# Pseudomonas aeruginosa PA14_64010 Putative isopentenyldiphosphate isomerase [A0A0H2ZHV7]

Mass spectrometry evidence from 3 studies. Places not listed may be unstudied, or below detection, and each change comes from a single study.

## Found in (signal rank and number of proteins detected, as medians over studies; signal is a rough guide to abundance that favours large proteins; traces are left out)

- cultured cells	no. 1500 of 2500 (2 studies, 1400 to 1700)

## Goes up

- Pseudomonas aeruginosa UCBPP-PA14 cells in MOPS minimal medium | nutrient-replete growth vs 48 h nitrogen starvation | 3.7× (n=4)

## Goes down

- Pseudomonas aeruginosa UCBPP-PA14 cells in MOPS minimal medium | 24 h carbon starvation (after nitrogen starvation) vs 48 h nitrogen starvation | 2.3× (n=4)